rplS (Large ribosomal subunit protein bL19) in Flavobacterium johnsoniae [A5FHV5]

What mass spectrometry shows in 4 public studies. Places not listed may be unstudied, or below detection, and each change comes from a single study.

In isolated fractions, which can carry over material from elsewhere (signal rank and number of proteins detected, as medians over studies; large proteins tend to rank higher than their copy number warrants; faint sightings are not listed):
  cultured cells, 50S ribosomal subunits; no. 2 of 80 (1 study)
  cultured cells, 70S ribosomes; no. 5 of 81 (1 study)
  cultured cells, outer membrane; no. 130 of 1800 (1 study)
  cultured cells, membranes; no. 200 of 1700 (2 studies, 6 to 390)
  cultured cells, culture medium; no. 270 of 1200 (1 study)
  cultured cells, soluble fraction; no. 620 of 2400 (1 study)